# Gallus gallus DHX37, Activating signal cointegrator 1 complex subunit 3 [A0A8V0Z9G4]

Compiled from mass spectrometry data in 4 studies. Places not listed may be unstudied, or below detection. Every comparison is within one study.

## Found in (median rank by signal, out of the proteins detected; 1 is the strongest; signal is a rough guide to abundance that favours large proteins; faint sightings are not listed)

- DT40 cells | rank 1700 of 5100 (2 studies, 1600 to 1800)
- midbrain | rank 2800 of 5800 (1 study)
- chondrogenic micromass culture | rank 3300 of 5900 (1 study)

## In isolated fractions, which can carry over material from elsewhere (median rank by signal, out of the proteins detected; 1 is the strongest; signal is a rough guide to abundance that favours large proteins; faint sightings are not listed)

- DT40 cells, chromatin | rank 940 of 4200 (1 study)

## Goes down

- day 6 vs day 1 of chondrogenic culture, in chondrogenic micromass cultures from chicken embryonic limb bud chondroprogenitor cells: 1.5× (n=3)